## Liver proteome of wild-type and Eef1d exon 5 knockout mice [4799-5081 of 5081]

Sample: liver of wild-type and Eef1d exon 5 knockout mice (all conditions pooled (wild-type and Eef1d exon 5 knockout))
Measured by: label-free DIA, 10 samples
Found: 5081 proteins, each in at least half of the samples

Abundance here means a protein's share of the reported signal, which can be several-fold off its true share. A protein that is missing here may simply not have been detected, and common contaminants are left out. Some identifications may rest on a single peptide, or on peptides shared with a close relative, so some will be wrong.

Mboat7 [Q8CHK3]: 2.2 ppm; Nde1 [Q9CZA6]: 2.2 ppm; Dhx33 [Q80VY9]: 2.2 ppm; Isy1 [Q69ZQ2]: 2.2 ppm; Chchd4 [Q8VEA4]: 2.2 ppm; Zer1 [Q80ZJ6]: 2.2 ppm; Pip5k1a [P70182]: 2.2 ppm; Tshz1 [Q5DTH5]: 2.2 ppm; Rap2c [Q8BU31]: 2.2 ppm; Fam50a [Q9WV03]: 2.2 ppm; Uhrf1bp1l: 2.2 ppm; Nf1 [Q04690]: 2.2 ppm; Znrd1-as: 2.2 ppm; Ercc4 [Q9QZD4]: 2.1 ppm; Mau2 [Q9D2X5]: 2.1 ppm; Utp14a [Q640M1]: 2.1 ppm.
Cdh13 [Q9WTR5]: 2.1 ppm; Homer2 [Q9QWW1]: 2.1 ppm; Tmem209 [Q8BRG8]: 2.1 ppm; Txnip [Q8BG60]: 2.1 ppm; Spin1 [Q61142]: 2.1 ppm; Mical3 [Q8CJ19]: 2.1 ppm; Mms19 [Q9D071]: 2.1 ppm; Mrpl51 [Q9CPY1]: 2.1 ppm; Mup17 [B5X0G2]: 2.1 ppm; Col7a1 [Q63870]: 2.1 ppm; Dis3l [Q8C0S1]: 2.1 ppm; Per2 [O54943]: 2.1 ppm; Ptgfrn [Q9WV91]: 2 ppm; Flnc [Q8VHX6]: 2 ppm; Esrra [O08580]: 2 ppm; Endod1 [Q8C522]: 2 ppm.
Vps37c [Q8R105]: 2 ppm; Serpinb8 [O08800]: 2 ppm; Serpina10 [Q8R121]: 2 ppm; Dock9 [Q8BIK4]: 2 ppm; Magi3 [Q9EQJ9]: 2 ppm; Mpc1 [P63030]: 2 ppm; Dip2b [Q3UH60]: 2 ppm; Apom [Q9Z1R3]: 2 ppm; Arhgef16 [Q3U5C8]: 2 ppm; Ring1 [O35730]: 1.9 ppm; Rtp3 [Q5QGU6]: 1.9 ppm; Ppp2ca [P63330]: 1.9 ppm; Naa16 [Q9DBB4]: 1.9 ppm; Dolpp1 [Q9JMF7]: 1.9 ppm; Ankrd13a [Q80UP5]: 1.9 ppm; Rpap3 [Q9D706]: 1.9 ppm.
Tdp2 [Q9JJX7]: 1.9 ppm; Tyms [P07607]: 1.9 ppm; Rabepk [Q8VCH5]: 1.9 ppm; Atpsckmt [Q9D1Z3]: 1.9 ppm; Angptl6 [Q8R0Z6]: 1.9 ppm; Cnn2 [Q08093]: 1.9 ppm; Tp53bp1 [P70399]: 1.9 ppm; Ppp1r3b [Q8C767]: 1.9 ppm; Mfap4 [Q9D1H9]: 1.9 ppm; Znf771 [Q8BJ90]: 1.9 ppm; Tle3 [Q08122]: 1.8 ppm; Bckdk [O55028]: 1.8 ppm; Znf385a [Q8VD12]: 1.8 ppm; Atrn [Q9WU60]: 1.8 ppm; Met [P16056]: 1.8 ppm; Mthfd1l [Q3V3R1]: 1.8 ppm.
Cfdp1 [O88271]: 1.8 ppm; Oard1 [Q8R5F3]: 1.8 ppm; Mettl16 [Q9CQG2]: 1.8 ppm; Taf6 [Q62311]: 1.8 ppm; Slc25a40 [Q8BGP6]: 1.8 ppm; Pold2 [O35654]: 1.8 ppm; Nmd3 [Q99L48]: 1.8 ppm; Tmem205 [Q91XE8]: 1.8 ppm; Epn2 [Q8CHU3]: 1.8 ppm; Adam9 [Q61072]: 1.8 ppm; Borcs5 [Q9D920]: 1.8 ppm; Nle1 [Q8VEJ4]: 1.8 ppm; Golga1 [Q9CW79]: 1.7 ppm; Nop9 [Q8BMC4]: 1.7 ppm; Celf2 [Q9Z0H4]: 1.7 ppm; Ecd [Q9CS74]: 1.7 ppm.
Slc25a24 [Q8BMD8]: 1.7 ppm; Isg15 [Q64339]: 1.7 ppm; Mier1 [Q5UAK0]: 1.7 ppm; Trim32 [Q8CH72]: 1.7 ppm; Pigl [Q5SX19]: 1.7 ppm; Plp2 [Q9R1Q7]: 1.7 ppm; Rfc3 [Q8R323]: 1.7 ppm; Ralgapb [Q8BQZ4]: 1.7 ppm; Rnf135 [Q9CWS1]: 1.7 ppm; Osbpl2 [Q8BX94]: 1.7 ppm; Zc3hc1 [Q80YV2]: 1.7 ppm; Tmem62 [Q8BXJ9]: 1.7 ppm; Zhx1 [P70121]: 1.7 ppm; Nol7 [Q9D7Z3]: 1.7 ppm; Syvn1 [Q9DBY1]: 1.7 ppm; Nop16 [Q9CPT5]: 1.7 ppm.
Caskin2 [Q8VHK1]: 1.7 ppm; Ncor1 [Q60974]: 1.6 ppm; Ppan [Q91YU8]: 1.6 ppm; Hexim1 [Q8R409]: 1.6 ppm; Cep89 [Q9CZX2]: 1.6 ppm; Zfyve16 [Q80U44]: 1.6 ppm; Atf7ip [Q7TT18]: 1.6 ppm; Pus10 [Q9D3U0]: 1.6 ppm; Ptcd1 [Q8C2E4]: 1.6 ppm; Cd74 [P04441]: 1.6 ppm; Trappc1 [Q5NCF2]: 1.6 ppm; Nucks1 [Q80XU3]: 1.6 ppm; Ank1 [Q02357]: 1.6 ppm; Stx2 [Q00262]: 1.6 ppm; Snca [O55042]: 1.6 ppm; Shb [Q6PD21]: 1.5 ppm.
Ubl3 [Q9Z2M6]: 1.5 ppm; Rpusd3 [Q14AI6]: 1.5 ppm; Arhgef5 [E9Q7D5]: 1.5 ppm; Glipr2 [Q9CYL5]: 1.5 ppm; Dcun1d5 [Q9CXV9]: 1.5 ppm; Atxn1 [P54254]: 1.5 ppm; Saraf [Q8R3Q0]: 1.5 ppm; Myof [Q69ZN7]: 1.5 ppm; Rbm19 [Q8R3C6]: 1.5 ppm; Acp2 [P24638]: 1.5 ppm; Bod1l [E9Q6J5]: 1.5 ppm; Plin5 [Q8BVZ1]: 1.5 ppm; Basp1 [Q91XV3]: 1.4 ppm; Myo9b [Q9QY06]: 1.4 ppm; Sipa1l1 [Q8C0T5]: 1.4 ppm; Terf2ip [Q91VL8]: 1.4 ppm.
Crls1 [Q80ZM8]: 1.4 ppm; Lipe [P54310]: 1.4 ppm; Osbpl11 [Q8CI95]: 1.4 ppm; Ercc5 [P35689]: 1.3 ppm; Borcs6 [Q9D6W8]: 1.3 ppm; Prrc2b [Q7TPM1]: 1.3 ppm; Dnttip2 [Q8R2M2]: 1.3 ppm; Snip1 [Q8BIZ6]: 1.3 ppm; Necab1 [Q8BG18]: 1.3 ppm; Mb21d2 [Q8C525]: 1.3 ppm; Ddx54 [Q8K4L0]: 1.3 ppm; Vezt [Q3ZK22]: 1.3 ppm; Sdcbp [O08992]: 1.2 ppm; Ninj1 [O70131]: 1.2 ppm; Srgap2 [Q91Z67]: 1.2 ppm; Cnnm3 [Q32NY4]: 1.2 ppm.
Ankmy2 [Q3TPE9]: 1.2 ppm; Phf11 [A6H5X4]: 1.2 ppm; Nek1 [P51954]: 1.2 ppm; Mical2 [Q8BML1]: 1.2 ppm; Otud7b [B2RUR8]: 1.2 ppm; Champ1 [Q8K327]: 1.2 ppm; Osbpl3 [Q9DBS9]: 1.2 ppm; Plek [Q9JHK5]: 1.2 ppm; Notch2 [O35516]: 1.2 ppm; Ltbp4 [Q8K4G1]: 1.1 ppm; Ell [O08856]: 1.1 ppm; Cpeb4 [Q7TN98]: 1.1 ppm; Casp2 [P29594]: 1.1 ppm; Mlh1 [Q9JK91]: 1.1 ppm; Tmem102 [Q3UPR7]: 1.1 ppm; Igfals [P70389]: 1.1 ppm.
Aatf [Q9JKX4]: 1.1 ppm; Coro2b [Q8BH44]: 1.1 ppm; Fbxo9 [Q8BK06]: 1.1 ppm; Slc7a5 [Q9Z127]: 1.1 ppm; Fundc1 [Q9DB70]: 1.1 ppm; Nr3c1 [P06537]: 1.1 ppm; Dda1 [Q9D9Z5]: 1 ppm; Vipas39 [Q8BGQ1]: 1 ppm; Gltp [Q9JL62]: 1 ppm; Dnmt1 [P13864]: 1 ppm; Usp33 [Q8R5K2]: 1 ppm; Smg8 [Q8VE18]: 1 ppm; Clock [O08785]: 1 ppm; Cetn2 [Q9R1K9]: 1 ppm; Edem3 [Q2HXL6]: 1 ppm; Toe1 [Q9D2E2]: 0.98 ppm.
Trmt6 [Q8CE96]: 0.95 ppm; Taf9 [Q8VI33]: 0.95 ppm; Soat1 [Q61263]: 0.93 ppm; Slc37a2 [Q9WU81]: 0.93 ppm; Dffa [O54786]: 0.91 ppm; Map1s [Q8C052]: 0.91 ppm; Tmem176a [Q9DCS1]: 0.9 ppm; Rpain [Q9CWY9]: 0.9 ppm; Tmem63a [Q91YT8]: 0.9 ppm; Scaf4 [Q7TSH6]: 0.9 ppm; Cept1 [Q8BGS7]: 0.9 ppm; Cdhr5 [Q8VHF2]: 0.9 ppm; Trim21 [Q62191]: 0.89 ppm; Stat5a [P42230]: 0.89 ppm; Poglut2 [Q9JHP7]: 0.89 ppm; Sharpin [Q91WA6]: 0.87 ppm.
Bcam [Q9R069]: 0.86 ppm; Smad5 [P97454]: 0.86 ppm; Pkd2 [O35245]: 0.85 ppm; Irf2bp2 [E9Q1P8]: 0.85 ppm; Med12 [A2AGH6]: 0.84 ppm; Dynlt1 [P51807]: 0.83 ppm; Ogfod2 [Q9CQ04]: 0.82 ppm; Ppp1r37 [Q8BKR5]: 0.8 ppm; Cyfip2 [Q5SQX6]: 0.79 ppm; Unc93b1 [Q8VCW4]: 0.79 ppm; Grwd1 [Q810D6]: 0.79 ppm; Shld2 [Q3UEN2]: 0.79 ppm; Sh3pxd2a [O89032]: 0.78 ppm; Evl [P70429]: 0.78 ppm; Brat1 [Q8C3R1]: 0.78 ppm; Rabl6 [Q5U3K5]: 0.77 ppm.
Dph2 [Q9CR25]: 0.77 ppm; Mindy2 [Q6PDI6]: 0.76 ppm; Mycbp2 [Q7TPH6]: 0.76 ppm; Papola [Q61183]: 0.76 ppm; Fndc3b [Q6NWW9]: 0.76 ppm; Wdr5 [P61965]: 0.75 ppm; Phax [Q9JJT9]: 0.75 ppm; Itga6 [Q61739]: 0.75 ppm; CFAP20DC: 0.74 ppm; Med23 [Q80YQ2]: 0.74 ppm; Gcgr [Q61606]: 0.73 ppm; Mrpl30 [Q9D7N6]: 0.73 ppm; Saa4 [P31532]: 0.71 ppm; Creb3l3 [Q91XE9]: 0.69 ppm; Pak4 [Q8BTW9]: 0.69 ppm; Chd1 [P40201]: 0.68 ppm.
Angel2 [Q8K1C0]: 0.67 ppm; Siglec1 [Q62230]: 0.66 ppm; Sirt1 [Q923E4]: 0.66 ppm; Brd8 [Q8R3B7]: 0.65 ppm; Alg14 [Q9D081]: 0.63 ppm; Rgs10 [Q9CQE5]: 0.62 ppm; Klhdc10 [Q6PAR0]: 0.62 ppm; Wwp2 [Q9DBH0]: 0.61 ppm; P3h1 [Q3V1T4]: 0.61 ppm; Fam135a [Q6NS59]: 0.6 ppm; Btbd9 [Q8C726]: 0.6 ppm; Med10 [Q9CXU0]: 0.59 ppm; Itgb2 [P11835]: 0.57 ppm; Wwox [Q91WL8]: 0.55 ppm; Clec16a [Q80U30]: 0.54 ppm; Mitd1 [Q8VDV8]: 0.54 ppm.
Utp15 [Q8C7V3]: 0.53 ppm; Hpf1 [Q8CFE2]: 0.52 ppm; Pja2 [Q80U04]: 0.51 ppm; Poglut1 [Q8BYB9]: 0.51 ppm; Yipf6 [Q8BR70]: 0.5 ppm; Acot3 [Q9QYR7]: 0.49 ppm; Lztr1 [Q9CQ33]: 0.49 ppm; Cep170b [Q80U49]: 0.49 ppm; Plod1 [Q9R0E2]: 0.48 ppm; Nsrp1 [Q5NCR9]: 0.47 ppm; Luzp1 [Q8R4U7]: 0.45 ppm; Ddx24 [Q9ESV0]: 0.43 ppm; Ceacam2 [Q925P2]: 0.43 ppm; Bbc3 [Q99ML1]: 0.41 ppm; Maged1 [Q9QYH6]: 0.41 ppm; Ccpg1 [Q640L3]: 0.4 ppm.
Dennd1b [Q3U1T9]: 0.4 ppm; Pfkfb2 [P70265]: 0.39 ppm; Atg101 [Q9D8Z6]: 0.37 ppm; Pno1 [Q9CPS7]: 0.35 ppm; Sh3bp1 [P55194]: 0.35 ppm; Clcn3 [P51791]: 0.35 ppm; Fiz1 [Q9WTJ4]: 0.35 ppm; Abhd2 [Q9QXM0]: 0.34 ppm; Slc20a2 [Q80UP8]: 0.34 ppm; Slc13a3 [Q91Y63]: 0.33 ppm; Tmem30b [Q8BHG3]: 0.33 ppm; Lrsam1 [Q80ZI6]: 0.33 ppm; Mettl15 [Q9DCL4]: 0.32 ppm; Msr1 [P30204]: 0.31 ppm; Micall1 [Q8BGT6]: 0.3 ppm; Sap18 [O55128]: 0.3 ppm.
Gnl3l [Q6PGG6]: 0.28 ppm; Zfyve26 [Q5DU37]: 0.28 ppm; Zfand3 [Q497H0]: 0.24 ppm; Patj [Q63ZW7]: 0.23 ppm; Znf330 [Q922H9]: 0.21 ppm; Cnep1r1 [Q3UJ81]: 0.21 ppm; Snx29 [Q9D3S3]: 0.2 ppm; Nhp2 [Q9CRB2]: 0.19 ppm; Gas7 [Q60780]: 0.18 ppm; Cd163 [Q2VLH6]: 0.18 ppm; Trim33 [Q99PP7]: 0.14 ppm.